**Zinc finger protein, putative (PF3D7_1208800) in Plasmodium falciparum**

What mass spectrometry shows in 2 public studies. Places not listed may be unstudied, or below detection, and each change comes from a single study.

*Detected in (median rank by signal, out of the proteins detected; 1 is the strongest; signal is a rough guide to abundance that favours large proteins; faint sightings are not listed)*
gametocytes | #2000 of 4300 (1 study)
cultured cells | #2200 of 4200 (1 study)

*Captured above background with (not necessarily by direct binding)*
rapalog-induced miniTurbo recruitment to PfVAP vs no rapalog, in streptavidin pull-downs from Plasmodium falciparum 3D7 blood-stage parasites expressing 2xFKBP-PfVAP and FRB-miniTurbo: 2x (n=3)